LOC103629356 Plastocyanin, Zea mays [B6SSB9]

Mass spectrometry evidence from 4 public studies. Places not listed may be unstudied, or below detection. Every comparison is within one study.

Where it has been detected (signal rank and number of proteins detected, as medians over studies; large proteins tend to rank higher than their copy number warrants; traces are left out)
* leaf | #100 of 1500 (2 studies, 79 to 130)

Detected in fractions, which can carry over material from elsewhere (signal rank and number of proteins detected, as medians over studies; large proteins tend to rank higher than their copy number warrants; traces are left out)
* leaf, depleted of abundant proteins | #23 of 2100 (1 study)

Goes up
* PEG osmotic stress vs control in tolerant line [leaves of popcorn maize seedlings of the osmotic-tolerant inbred line 1824-2]: quantified only in Tolerant PEG (n=3)

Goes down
* water stress vs well-watered [leaves of drought-sensitive popcorn inbred line L61 (Zea mays var. everta)]: 3.7-fold (n=3)
* low nitrogen (10% N) vs high nitrogen (100% N) [leaves of popcorn inbred line L80 (low nitrogen use efficiency) at V6 stage]: 2.1-fold (n=3)